## NTPCR Nucleoside-triphosphatase, cancer-related in Equus caballus

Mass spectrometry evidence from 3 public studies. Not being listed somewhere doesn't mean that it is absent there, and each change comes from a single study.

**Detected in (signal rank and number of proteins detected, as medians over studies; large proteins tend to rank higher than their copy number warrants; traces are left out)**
• myofibroblasts | no. 1700 of 3200 (1 study)
• left ventricle | no. 1800 of 3600 (2 studies, 1500 to 2100)
• right ventricle | no. 2400 of 4600 (1 study)
• left atrium | no. 2300 of 3800 (2 studies, 2000 to 2600)
• right atrium | no. 2300 of 3900 (2 studies, 2000 to 2700)